Title: ITGB3 Integrin beta-3 in Homo sapiens (entries 1 to 224 of 448)

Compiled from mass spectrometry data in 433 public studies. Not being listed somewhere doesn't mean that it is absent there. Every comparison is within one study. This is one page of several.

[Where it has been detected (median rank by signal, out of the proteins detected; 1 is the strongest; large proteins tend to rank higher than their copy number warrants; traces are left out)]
• platelets: #19 of 3100 (7 studies, 12 to 80)
• blood platelets: #28 of 2600 (4 studies, 14 to 33)
• occipital artery: #78 of 4200 (1 study)
• thrombus: #57 of 1800 (2 studies, 17 to 97)
• cerebral thrombus: #36 of 530 (1 study)
• mural thrombus: #76 of 1700 (1 study)
• leukocytes: #61 of 880 (1 study)
• platelet-rich fibrin: #29 of 180 (1 study)
• proximal tubular epithelial cells: #180 of 6400 (1 study)
• temporal artery: #150 of 4200 (1 study)
• kidney tubular epithelial cells: #250 of 9200 (1 study)
• white blood cells: #160 of 2100 (2 studies, 82 to 240)
• peripheral blood mononuclear cells: #300 of 5500 (4 studies, 64 to 3400)
• CD34+ bone marrow cells: #260 of 4100 (1 study)
• lung microvascular endothelial cells: #300 of 4600 (1 study)
• astrocytes (Homo sapiens with Human immunodeficiency virus 1 with Severe acute respiratory syndrome coronavirus 2): #370 of 5600 (1 study)
• blood: #230 of 2000 (2 studies, 110 to 350)
• WM239A cells: #440 of 7200 (1 study)
• infrarenal aorta: #260 of 2300 (1 study)
• astrocytes (Homo sapiens with Severe acute respiratory syndrome coronavirus 2): #420 of 5600 (1 study)
• renal proximal tubular epithelial cells (Homo sapiens with BK polyomavirus): #510 of 7500 (1 study)
• bone marrow plasma cells: #420 of 4400 (2 studies, 280 to 570)
• renal proximal tubular epithelial cells: #560 of 7500 (1 study)
• spleen: #390 of 3200 (1 study)
• RMG-1 cells: #370 of 2500 (1 study)
• amniotic fluid cells: #400 of 2700 (1 study)
• RPTEC/TERT1 cells: #490 of 3300 (2 studies, 290 to 700)
• Caki-2 cells: #500 of 3300 (1 study)
• monocytes: #510 of 3400 (2 studies, 130 to 890)
• CD4+CCR6+ T cells: #630 of 5000 (1 study)
• RCC4 cells: #720 of 6300 (1 study)
• HEL92.1.7 cells: #710 of 5800 (1 study)
• podocytes: #520 of 2700 (2 studies, 370 to 660)
• intermediate monocytes: #650 of 4100 (1 study)
• blood outgrowth endothelial cells: #970 of 8300 (1 study)
• endothelial colony forming cells: #970 of 8300 (1 study)
• A-498 cells: #870 of 5300 (2 studies, 520 to 1200)
• iPSC-derived astrocytes (Homo sapiens with JC polyomavirus): #1100 of 7600 (1 study)
• lymph node perfusate: #480 of 1500 (1 study)
• SK-MEL-28 cells: #1000 of 7000 (2 studies, 1000 to 1100)
• cardiac endothelial cells: #1200 of 8400 (1 study)
• blood plasma: #310 of 560 (7 studies, 240 to 430)
• femoral artery: #790 of 3600 (1 study)
• SW1710 cells: #660 of 2500 (1 study)
• blood serum: #280 of 450 (1 study)
• monocyte-derived dendritic cells: #610 of 2100 (1 study)
• vertebral bone marrow: #370 of 760 (1 study)
• HK-2 cells (Homo sapiens with Severe acute respiratory syndrome coronavirus 2): #880 of 4300 (1 study)
• cultured adipocytes: #1100 of 6000 (1 study)
• MD55A3 cells: #1200 of 7700 (1 study)
• 3D bone model: #840 of 3300 (1 study)
• HUVEC: #1100 of 6000 (7 studies, 900 to 3900)
• ovarian clear cell carcinoma cells: #1200 of 6100 (1 study)
• placenta barrier model: #1300 of 7000 (1 study)
• endothelial cells: #1000 of 4300 (1 study)
• carotid artery: #720 of 2200 (1 study)
• astrocytes: #1100 of 4800 (2 studies, 410 to 1800)
• kidney endothelial cells: #1500 of 8500 (1 study)
• cholangiocytes: #1400 of 7500 (1 study)
• colon submucosa/wall: #880 of 3000 (1 study)
• HMy2.C1R cells: #1400 of 7700 (1 study)
• aortic endothelial cells: #1300 of 6100 (2 studies, 930 to 1600)
• glomeruli: #1000 of 3800 (2 studies, 850 to 1200)
• myotubes: #1100 of 4800 (1 study)
• lung endothelial cells: #1500 of 8500 (1 study)
• vertebra: #1300 of 5700 (1 study)
• kidney organoids: #1100 of 4200 (1 study)
• carotid atherosclerotic plaque: #940 of 3000 (2 studies, 660 to 1200)
• pelvis: #1300 of 5400 (1 study)
• liver endothelial cells: #1600 of 8400 (1 study)
• brain microvascular endothelial cells: #1200 of 4900 (5 studies, 1200 to 1400)
• glomerulus: #760 of 1800 (5 studies, 240 to 1400)
• peripheral blood leukocytes: #1100 of 4100 (1 study)
• peripheral blood leukemia cells: #1400 of 5600 (3 studies, 520 to 1800)
• U-87 MG cells: #1300 of 5200 (4 studies, 1000 to 1900)
• HEL cells: #1400 of 5500 (1 study)
• decidua: #800 of 1900 (1 study)
• placental villi (Homo sapiens with Zika virus): #1100 of 3200 (1 study)
• pelvis bone marrow: #1400 of 5500 (1 study)
• K029A cells: #1500 of 6300 (1 study)
• AML blasts: #1300 of 5000 (1 study)
• mesangial cells: #1600 of 6800 (1 study)
• subcutaneous adipose tissue: #1300 of 4800 (2 studies, 500 to 2100)
• valve interstitial cells: #1700 of 7600 (1 study)
• placental villi: #1100 of 3200 (1 study)
• MEG-01 cells: #1700 of 7300 (2 studies, 200 to 3300)
• thoracic aorta: #1700 of 6800 (1 study)
• dermal lymphatic endothelial cells: #1400 of 4600 (1 study)
• trophectoderm stem cells: #1200 of 3000 (1 study)
• synovial membrane: #1800 of 7000 (1 study)
• iPSC-derived cardioids: #1400 of 4600 (1 study)
• liver sinusoidal endothelial cells: #1800 of 6800 (1 study)
• skull bone marrow: #1400 of 4300 (1 study)
• brain endothelial cells: #2000 of 8500 (1 study)
• ECRF24 cells: #1300 of 3300 (1 study)
• DKFZ-BT66 cells: #1700 of 5700 (1 study)
• LPS141 cells: #1900 of 6600 (1 study)
• melanoma tumor: #1200 of 2700 (1 study)
• peripheral blood AML blasts: #1700 of 5500 (1 study)
• medulloblastoma tumor: #2200 of 8300 (1 study)
• MRC-5 cells: #1800 of 5900 (1 study)
• TEX cells: #2000 of 6800 (1 study)
• ARPE-19 cells: #2200 of 8300 (1 study)
• internal thoracic artery endothelial cells: #1300 of 3000 (1 study)
• coronary artery endothelial cells: #1500 of 3900 (4 studies, 780 to 2700)
• MRC-5 cells (Homo sapiens with Simian adenovirus Y25 with Severe acute respiratory syndrome coronavirus 2): #1900 of 5900 (1 study)
• vertebra bone marrow: #1900 of 5400 (1 study)
• meninges: #1300 of 2400 (1 study)
• skin: #1700 of 4300 (2 studies, 1600 to 1900)
• fibroblasts (Homo sapiens with Murine respirovirus): #2300 of 7300 (1 study)
• microglia: #2300 of 7200 (1 study)
• LN-229 cells: #1400 of 2900 (1 study)
• skull: #1700 of 4200 (2 studies, 1400 to 2100)
• dermal fibroblasts: #2100 of 5800 (7 studies, 250 to 5600)
• osteoblasts: #2300 of 7100 (1 study)
• blood neutrophils: #1600 of 3500 (4 studies, 230 to 2600)
• melanoma: #2300 of 7400 (2 studies, 2000 to 2700)
• kidney: #1900 of 4800 (2 studies, 1600 to 2200)
• umbilical vein endothelial cells: #2100 of 5600 (4 studies, 900 to 3100)
• thyroid: #1200 of 1900 (1 study)
• U251 cells: #1900 of 4500 (2 studies, 1800 to 1900)
• WM-266-4 cells: #1400 of 2500 (1 study)
• liver spheroids: #2200 of 5900 (1 study)
• MDA-MB-435 cells: #1300 of 2000 (1 study)
• HFFF-TERT fibroblasts (Homo sapiens with Human betaherpesvirus 5): #2400 of 7000 (2 studies, 2300 to 2400)
• craniopharyngioma: #1700 of 3600 (1 study)
• sonicate fluid: #1500 of 2700 (1 study)
• GAMG cells: #2500 of 7400 (1 study)
• SF188 cells: #1500 of 2800 (1 study)
• appendix: #1300 of 2000 (1 study)
• A375 cells: #2300 of 6000 (11 studies, middle half 1700 to 3000)
• Caki-1 cells: #1700 of 3400 (1 study)
• A375R cells: #2300 of 5600 (1 study)
• DKFZ-BT40 cells: #2300 of 5600 (1 study)
• PSN1 cells: #2900 of 8900 (1 study)
• SNU-387 cells: #2500 of 6300 (2 studies, 850 to 4100)
• foreskin fibroblasts: #2700 of 7200 (1 study)
• cancer-associated fibroblasts: #2600 of 6700 (2 studies, 1300 to 3900)
• T2 cells: #2200 of 4700 (1 study)
• kidney tubules: #2200 of 5000 (1 study)
• thyroid gland: #2000 of 4100 (2 studies, 2000 to 2100)
• CD34+ hematopoietic stem/progenitor cells: #2700 of 7000 (1 study)
• SUM159PT cells: #2500 of 6200 (2 studies, 2400 to 2600)
• iPSC-derived macrophages: #3100 of 9100 (1 study)
• dermal microvascular endothelial cells: #2700 of 6700 (2 studies, 2600 to 2700)
• HFFF2 cells: #2700 of 6700 (1 study)
• 786-O cells: #1500 of 2200 (1 study)
• skeletal muscle myotubes: #1900 of 3400 (2 studies, 1500 to 2300)
• lung tumor: #2700 of 6600 (3 studies, 1800 to 4400)
• granulosa cells: #2200 of 4600 (2 studies, 2000 to 2400)
• adipose-derived stem cells: #1900 of 3100 (1 study)
• glioblastoma cells: #2300 of 4800 (2 studies, 1800 to 2800)
• coronary artery smooth muscle cells: #2100 of 4000 (1 study)
• EA.hy926 cells: #3000 of 7900 (2 studies, 2900 to 3100)
• ACHN cells: #2000 of 3400 (1 study)
• KGN cells: #2300 of 4600 (2 studies, 1600 to 3000)
• skin fibroblasts: #2200 of 4100 (4 studies, 680 to 2600)
• iPSC-derived endothelial cells: #2800 of 6700 (1 study)
• HFFF2 cells (Homo sapiens with Human betaherpesvirus 5): #2800 of 6800 (1 study)
• SK-MEL-2 cells: #2800 of 6600 (1 study)
• HUVEC-CS cells: #2700 of 5900 (1 study)
• placenta: #1700 of 2500 (1 study)
• synovial fibroblasts: #2700 of 6000 (1 study)
• KG-1a cells: #2700 of 6000 (1 study)
• fibroblastic foci: #1800 of 2700 (1 study)
• stem cell-derived cardiomyocyte aggregates: #2300 of 4000 (1 study)
• lung: #2400 of 4600 (4 studies, 1300 to 3700)
• JHOC-5 cells: #3000 of 6900 (2 studies, 2800 to 3200)
• ovarian carcinoma: #2400 of 4400 (1 study)
• MDA-MB-231 cells: #3000 of 6700 (4 studies, 1200 to 5200)
• high-grade glioma: #2500 of 4600 (1 study)
• aortic valve: #2300 of 3800 (1 study)
• HFFF-TERT fibroblasts (Homo sapiens with human cytomegalovirus): #2800 of 5800 (1 study)
• mitral valve: #2000 of 3000 (1 study)
• HT-1080 cells: #3500 of 8900 (1 study)
• HMC3 cells: #3400 of 8100 (2 studies, 3200 to 3500)
• medulloblastoma: #3300 of 7700 (2 studies, 2100 to 4600)
• kidney tubulointerstitium: #3100 of 6800 (1 study)
• midbrain organoids: #3000 of 6300 (1 study)
• monocyte-derived macrophages: #2900 of 5800 (4 studies, 1300 to 3600)
• hepatic stellate cells: #3100 of 6400 (1 study)
• BT40 cells: #2600 of 4600 (1 study)
• SET-2 cells: #3000 of 5900 (1 study)
• SKOV3-IP1 cells: #3100 of 6300 (1 study)
• IMR-90 cells: #3400 of 7500 (1 study)
• keratinocytes: #2500 of 3800 (1 study)
• iPSC-derived astrocytes: #3100 of 6000 (2 studies, 3000 to 3200)
• colon mucosa: #2700 of 4600 (2 studies, 2300 to 3100)
• 451Lu cells: #2500 of 4000 (1 study)
• interventricular septum: #3000 of 5400 (1 study)
• pleura: #3000 of 5500 (1 study)
• metastatic pancreatic ductal adenocarcinoma tumor: #3400 of 7000 (1 study)
• SK-N-SH cells (Homo sapiens with Severe acute respiratory syndrome coronavirus 2): #2800 of 4600 (1 study)
• soleus muscle: #3100 of 5800 (1 study)
• SK-OV-3 cells: #2900 of 4800 (3 studies, 1900 to 2900)
• adrenal gland: #3500 of 6900 (2 studies, 2700 to 4300)
• fibroblasts: #3600 of 7300 (3 studies, 2300 to 4100)
• brain: #3400 of 6300 (1 study)
• low-grade serous ovarian carcinoma cell lines: #3100 of 5500 (1 study)
• kidney cortex: #3400 of 6200 (1 study)
• tumor: #3400 of 6200 (1 study)
• THP-1 macrophages (Homo sapiens with Vaccinia virus): #3700 of 7200 (1 study)
• liver: #3100 of 5100 (9 studies, middle half 2900 to 3300)
• bone marrow mesenchymal stem cells: #3700 of 7100 (1 study)
• liver metastasis: #3700 of 7000 (1 study)
• cardiac organoids: #3600 of 6600 (1 study)
• ovarian tumor: #4200 of 8900 (1 study)
• THP-1 macrophages: #3600 of 6300 (2 studies, 3300 to 3800)
• colorectal tumor: #4500 of 10000 (1 study)
• head and neck squamous cell carcinoma tumor: #4300 of 9200 (1 study)
• fibroblasts (Homo sapiens with Human betaherpesvirus 5): #3700 of 6900 (1 study)
• HLE-B3 cells: #3100 of 4600 (1 study)
• mobilized peripheral blood CD34+ cells: #4200 of 8300 (1 study)
• fibroblasts (Homo sapiens with human cytomegalovirus): #3800 of 6600 (1 study)
• HFF-1 cells: #3800 of 6500 (2 studies, 2600 to 5000)
• H4 cells: #3400 of 5100 (1 study)
• OVCAR-3 cells: #4500 of 8700 (2 studies, 3000 to 6000)
• breast: #4200 of 7300 (1 study)
• SNU-423 cells: #4000 of 6600 (1 study)
• bone marrow mesenchymal stromal cells: #3900 of 5800 (1 study)
• pancreatic cancer cells: #4400 of 7000 (2 studies, 4300 to 4400)
• mesenchymal stem cells: #4100 of 6300 (3 studies, 1700 to 4900)
• PC-3 cells: #4200 of 6500 (2 studies, 2200 to 6300)
• BJ-5ta cells: #4200 of 6400 (1 study)